## OSR1 – Protein odd-skipped-related 1 in Homo sapiens [Q8TAX0]

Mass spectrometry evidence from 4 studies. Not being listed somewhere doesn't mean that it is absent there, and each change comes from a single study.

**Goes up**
- human IMR90 lung fibroblasts; 8 uM Bortezomib (4 h) vs untreated, proliferative cells: 1.9-fold (n=4)
- human IMR90 lung fibroblasts; 8 uM Bortezomib (4 h) vs untreated, senescent cells: 2-fold (n=4)

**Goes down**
- proliferative early-passage human IMR90 lung fibroblasts; serum starvation (0.01% FBS, 1 day) vs complete medium: quantified only in untreated (n=3)

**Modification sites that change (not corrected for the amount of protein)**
- S142 phosphorylation (Q8TAX0): human cardiac myocytes (HCM) in culture; 10% serum (10 min) vs untreated: 2-fold higher (n=4)
- S142 phosphorylation (Q8TAX0): human RPE-1 retinal pigment epithelial cells; DYRK1A(WT)-SFB overexpression vs parental: 1.6-fold higher (n=4)
- S157 phosphorylation (Q8TAX0): human cardiac myocytes (HCM) in culture; 10% serum (10 min) vs untreated: 5.5-fold lower (n=4)
- S157 phosphorylation (Q8TAX0): human pancreatic ductal adenocarcinoma cells; copanlisib (24 h) vs vehicle control (24 h): 2.4-fold lower (n=3)
- S157 phosphorylation (Q8TAX0): human pancreatic ductal adenocarcinoma cells; copanlisib plus subasumstat (24 h) vs vehicle control (24 h): 2-fold lower (n=3)